## Proteins co-purifying with the TRAF7 WD40 domain in human HEK293T cells co-expressing a non-binding Chlamydia Tri1 fragment

TRAF7 is a human ubiquitin ligase with a RING finger and a C-terminal WD40 domain. The WD40 domain is bound by Tri1, an inclusion membrane protein of Chlamydia trachomatis. Here HEK293T cells expressed either the FLAG-tagged TRAF7 WD40 domain or an empty FLAG vector, together with a Strep-tagged Tri1 fragment (residues 1–128) that lacks the coiled-coil region needed to bind TRAF7. Cells were treated with the proteasome inhibitor MG132 for 4 hours before lysis, and anti-FLAG eluates were compared.

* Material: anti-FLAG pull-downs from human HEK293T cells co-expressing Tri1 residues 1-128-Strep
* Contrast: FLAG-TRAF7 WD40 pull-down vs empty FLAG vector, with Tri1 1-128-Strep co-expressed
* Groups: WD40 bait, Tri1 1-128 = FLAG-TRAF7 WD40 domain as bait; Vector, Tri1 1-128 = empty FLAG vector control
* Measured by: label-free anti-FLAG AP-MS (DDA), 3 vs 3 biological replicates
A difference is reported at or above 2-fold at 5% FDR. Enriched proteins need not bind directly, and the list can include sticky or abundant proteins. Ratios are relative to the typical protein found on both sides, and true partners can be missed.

Of 614 proteins tested, 98 were enriched.

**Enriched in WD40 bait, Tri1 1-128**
E3 ubiquitin-protein ligase TRAF7 (TRAF7) [Q6Q0C0]: 11000×, 3/3 agree, q=4e-06; Arf-GAP with coiled-coil, ANK repeat and PH domain-containing protein 2 (ACAP2) [Q15057]: 680×, 3/3 agree, q=0.0001; T-complex protein 1 subunit gamma (CCT3) [P49368]: 92×, 3/3 agree, q=0.002; T-complex protein 1 subunit delta (CCT4) [P50991]: 83×, 3/3 agree, q=0.0003; T-complex protein 1 subunit eta (CCT7) [Q99832]: 59×, 3/3 agree, q=0.001; T-complex protein 1 subunit zeta (CCT6A) [P40227]: 40×, 3/3 agree, q=0.01; T-complex protein 1 subunit theta (CCT8) [P50990]: 28×, 3/3 agree, q=0.003; Prefoldin subunit 1 (PFDN1) [O60925]: 22×, 3/3 agree, q=0.02; C-1-tetrahydrofolate synthase, cytoplasmic (MTHFD1) [P11586]: 18×, 3/3 agree, q=0.004; 26S proteasome regulatory subunit 6A (PSMC3) [P17980]: 14×, 3/3 agree, q=0.003; 26S proteasome regulatory subunit 8 (PSMC5) [P62195]: 13×, 3/3 agree, q=0.02; Proteasome subunit alpha type-5 (PSMA5) [P28066]: 13×, 3/3 agree, q=0.005; BAG family molecular chaperone regulator 2 (BAG2) [O95816]: 13×, 3/3 agree, q=0.04; DnaJ homolog subfamily A member 2 (DNAJA2) [O60884]: 13×, 3/3 agree, q=0.01; Multifunctional protein CAD (CAD) [P27708]: 11×, 3/3 agree, q=0.01; Protein RCC2 (RCC2) [Q9P258]: 11×, 3/3 agree, q=0.007; 26S proteasome regulatory subunit 10B (PSMC6) [P62333]: 11×, 3/3 agree, q=0.003; Inorganic pyrophosphatase (PPA1) [Q15181]: 10×, 3/3 agree, q=0.005; Proteasome subunit alpha type-1 (PSMA1) [P25786]: 10×, 3/3 agree, q=0.04; Prefoldin subunit 2 (PFDN2) [Q9UHV9]: 9.1×, 3/3 agree, q=0.01; 26S proteasome regulatory subunit 7 (PSMC2) [P35998]: 9×, 3/3 agree, q=0.007; T-complex protein 1 subunit beta (CCT2) [P78371]: 8.8×, 3/3 agree, q=0.01; 26S proteasome non-ATPase regulatory subunit 1 (PSMD1) [Q99460]: 8.6×, 3/3 agree, q=0.007.
Elongation factor 2 (EEF2) [P13639]: 8.5×, 3/3 agree, q=0.004; Proteasome subunit beta type-6 (PSMB6) [P28072]: 7.7×, 3/3 agree, q=0.02; T-complex protein 1 subunit alpha (TCP1) [P17987]: 7.6×, 3/3 agree, q=0.005; Exportin-1 (XPO1) [O14980]: 7.4×, 3/3 agree, q=0.005; Proteasome subunit alpha type-3 (PSMA3) [P25788]: 7.2×, 3/3 agree, q=0.02; DnaJ homolog subfamily A member 1 (DNAJA1) [P31689]: 6.8×, 3/3 agree, q=0.007; 26S proteasome non-ATPase regulatory subunit 11 (PSMD11) [O00231]: 6.2×, 3/3 agree, q=0.02; Prohibitin-2 (PHB2) [Q99623]: 6.1×, 3/3 agree, q=0.04; Solute carrier family 25 member 3 (SLC25A3) [Q00325]: 5.7×, 3/3 agree, q=0.02; 26S proteasome regulatory subunit 6B (PSMC4) [P43686]: 5.4×, 3/3 agree, q=0.01; Serine-threonine kinase receptor-associated protein (STRAP) [Q9Y3F4]: 5.2×, 3/3 agree, q=0.02; Insulin receptor substrate 4 (IRS4) [O14654]: 5×, 3/3 agree, q=0.04; Proteasome subunit beta type-5 (PSMB5) [P28074]: 5×, 3/3 agree, q=0.04; Bifunctional phosphoribosylaminoimidazole carboxylase/phosphoribosylaminoimidazole succinocarboxamide synthetase (PAICS) [P22234]: 4.8×, 3/3 agree, q=0.01; Apoptosis-inducing factor 1, mitochondrial (AIFM1) [O95831]: 4.6×, 3/3 agree, q=0.02; Cancer-related nucleoside-triphosphatase (NTPCR) [Q9BSD7]: 4.5×, 3/3 agree, q=0.01; Small ribosomal subunit protein RACK1 (RACK1) [P63244]: 4.4×, 3/3 agree, q=0.02; Eukaryotic translation initiation factor 3 subunit B (EIF3B) [P55884]: 4.3×, 3/3 agree, q=0.02; Src substrate cortactin (CTTN) [Q14247]: 3.9×, 2/2 agree, q=0.04; Endoplasmin (HSP90B1) [P14625]: 3.7×, 3/3 agree, q=0.04; Eukaryotic translation initiation factor 3 subunit H (EIF3H) [O15372]: 3.7×, 3/3 agree, q=0.01; T-complex protein 1 subunit epsilon (CCT5) [P48643]: 3.6×, 3/3 agree, q=0.01; Heat shock protein 105 kDa (HSPH1) [Q92598]: 3.6×, 3/3 agree, q=0.04.
Structural maintenance of chromosomes protein 4 (SMC4) [Q9NTJ3]: 3.6×, 3/3 agree, q=0.03; Ran-specific GTPase-activating protein (RANBP1) [P43487]: 3.6×, 3/3 agree, q=0.02; Mitochondrial import inner membrane translocase subunit TIM50 (TIMM50) [Q3ZCQ8]: 3.5×, 3/3 agree, q=0.03; Heat shock protein HSP 90-alpha (HSP90AA1) [P07900]: 3.4×, 3/3 agree, q=0.02; 60 kDa heat shock protein, mitochondrial (HSPD1) [P10809]: 3.4×, 3/3 agree, q=0.01; YTH domain-containing family protein 2 (YTHDF2) [Q9Y5A9]: 3.4×, 3/3 agree, q=0.02; Tubulin beta chain (TUBB) [P07437]: 3.3×, 3/3 agree, q=0.02; D-3-phosphoglycerate dehydrogenase (PHGDH) [O43175]: 3.3×, 3/3 agree, q=0.02; Eukaryotic translation initiation factor 3 subunit A (EIF3A) [Q14152]: 3.3×, 3/3 agree, q=0.03; Heat shock protein HSP 90-beta (HSP90AB1) [P08238]: 3.2×, 3/3 agree, q=0.01; Translocon-associated protein subunit delta (SSR4) [P51571]: 3.2×, 3/3 agree, q=0.02; Tubulin beta-4B chain (TUBB4B) [P68371]: 3.2×, 3/3 agree, q=0.01; Dynein light chain 1, cytoplasmic (DYNLL1) [P63167]: 3.1×, 3/3 agree, q=0.02; Eukaryotic translation initiation factor 3 subunit C (EIF3C/EIF3CL) [Q99613]: 2.9×, 3/3 agree, q=0.01; Tubulin alpha-1B chain (TUBA1B/TUBA4A) [P68363]: 2.9×, 3/3 agree, q=0.02; CCHC-type zinc finger nucleic acid binding protein (CNBP) [P62633]: 2.6×, 3/3 agree, q=0.03; ATP synthase F(1) complex subunit alpha, mitochondrial (ATP5F1A) [P25705]: 2.5×, 3/3 agree, q=0.04; Cystatin-B (CSTB) [P04080]: 2.5×, 3/3 agree, q=0.04; Clathrin heavy chain 1 (CLTC) [Q00610]: 2.4×, 3/3 agree, q=0.04; Elongation factor 1-alpha 1 (EEF1A1/EEF1A1P5/EEF1A2) [P68104]: 2.3×, 3/3 agree, q=0.03.

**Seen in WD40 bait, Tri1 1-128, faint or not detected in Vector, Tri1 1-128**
Peroxisomal acyl-coenzyme A oxidase 3 (ACOX3) [O15254]: 3/3 replicates; Threonine--tRNA ligase, mitochondrial (TARS2) [Q9BW92]: 3/3 replicates; dCTP pyrophosphatase 1 (DCTPP1) [Q9H773]: 3/3 replicates; Prefoldin subunit 3 (VBP1) [P61758]: 3/3 replicates; Large proline-rich protein BAG6 (BAG6) [P46379]: 3/3 replicates; Mitogen-activated protein kinase kinase kinase 2 (MAP3K2) [Q9Y2U5]: 3/3 replicates; Prefoldin subunit 5 (PFDN5) [Q99471]: 3/3 replicates; E3 ubiquitin-protein ligase HUWE1 (HUWE1) [Q7Z6Z7]: 3/3 replicates; Cellular tumor antigen p53 (TP53) [P04637]: 3/3 replicates; Prefoldin subunit 6 (PFDN6) [O15212]: 3/3 replicates; ATP-binding cassette sub-family D member 3 (ABCD3) [P28288]: 3/3 replicates; Ubiquitin-like protein 4A (UBL4A) [P11441]: 3/3 replicates.
Kinesin-like protein KIF15 (KIF15) [Q9NS87]: 3/3 replicates; Angiomotin (AMOT) [Q4VCS5]: 3/3 replicates; Proteasomal ubiquitin receptor ADRM1 (ADRM1) [Q16186]: 3/3 replicates; Protein transport protein Sec16A (SEC16A) [O15027]: 3/3 replicates; Proteasome subunit beta type-4 (PSMB4) [P28070]: 3/3 replicates; E3 ubiquitin-protein ligase UBR5 (UBR5) [O95071]: 3/3 replicates; Aminoacyl tRNA synthase complex-interacting multifunctional protein 2 (AIMP2) [Q13155]: 3/3 replicates; Protein HGH1 homolog (HGH1) [Q9BTY7]: 3/3 replicates; Proteasome subunit beta type-3 (PSMB3) [P49720]: 3/3 replicates; E3 ubiquitin-protein ligase RNF126 (RNF126) [Q9BV68]: 3/3 replicates; TRAF-type zinc finger domain-containing protein 1 (TRAFD1) [O14545]: 3/3 replicates; Protein unc-13 homolog B (UNC13B) [O14795]: 3/3 replicates.
Structural maintenance of chromosomes protein 3 (SMC3) [Q9UQE7]: 3/3 replicates; ATP-citrate synthase (ACLY) [P53396]: 3/3 replicates; Hypoxanthine-guanine phosphoribosyltransferase (HPRT1) [P00492]: 3/3 replicates; Prefoldin subunit 4 (PFDN4) [Q9NQP4]: 3/3 replicates; Proteasome activator complex subunit 3 (PSME3) [P61289]: 3/3 replicates; Reticulocalbin-1 (RCN1) [Q15293]: 3/3 replicates; Growth factor receptor-bound protein 2 (GRB2) [P62993]: 3/3 replicates; Eukaryotic translation initiation factor 3 subunit E (EIF3E) [P60228]: 3/3 replicates.

Alongside the bait, the enriched proteins are dominated by subunits of the CCT/TRiC chaperonin and the prefoldin complex, which fold many WD40-repeat proteins, plus the co-chaperones DNAJA2 and BAG2; these likely reflect folding of an overexpressed domain. The TRAF7 partner MEKK2 (MAP3K2) was detected only with the bait. Proteasome subunits also co-purify, possibly helped by MG132 treatment.